Equus caballus FKBP1A peptidylprolyl isomerase

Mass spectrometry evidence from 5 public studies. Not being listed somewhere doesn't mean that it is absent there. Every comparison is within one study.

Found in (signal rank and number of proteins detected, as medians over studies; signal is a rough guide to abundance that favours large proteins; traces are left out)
- right atrium — rank 160 of 3000 (1 study)
- left ventricle — rank 190 of 2700 (1 study)
- left atrium — rank 290 of 2800 (2 studies, 150 to 440)
- articular cartilage — rank 510 of 3000 (1 study)
- common digital extensor tendon — rank 780 of 3800 (1 study)
- superficial digital flexor tendon — rank 870 of 4600 (1 study)
- deep digital flexor tendon — rank 820 of 3900 (1 study)
- myofibroblasts — rank 1500 of 3200 (1 study)